APZ42_016747, von Willebrand factor A domain-containing protein 5A, Daphnia magna [A0A165A4N8]

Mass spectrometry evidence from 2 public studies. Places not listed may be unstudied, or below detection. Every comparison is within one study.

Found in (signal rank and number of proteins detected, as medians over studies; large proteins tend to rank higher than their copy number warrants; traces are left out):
gut — #890 of 5000 (1 study)
whole organism — #920 of 2300 (1 study)
whole body — #1400 of 4400 (1 study)